**clpA ATP-dependent clp protease ATP-binding, Bordetella pertussis**

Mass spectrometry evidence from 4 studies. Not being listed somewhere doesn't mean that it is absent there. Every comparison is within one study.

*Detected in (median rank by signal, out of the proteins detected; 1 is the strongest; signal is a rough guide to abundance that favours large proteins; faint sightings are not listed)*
cultured cells: rank 590 of 1500 (4 studies, 170 to 970)

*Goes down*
hfq deletion vs wild type, both in iron-replete medium [Bordetella pertussis Tohama I cultured in Steiner-Scholte medium]: 2.2x (n=4)
hfq deletion vs wild type, both in iron-depleted medium [Bordetella pertussis Tohama I cultured in Steiner-Scholte medium]: 9.7x (n=4)
iron-depleted vs iron-replete medium, wild type [Bordetella pertussis Tohama I cultured in Steiner-Scholte medium]: 1.7x (n=4)
iron-depleted vs iron-replete medium, hfq mutant [Bordetella pertussis Tohama I cultured in Steiner-Scholte medium]: 8.1x (n=4)
JN1 rplN 5'-UTR mutant vs wild type [Bordetella pertussis Tohama I bacterial cells grown in Stainer-Scholte medium]: 2x (n=3)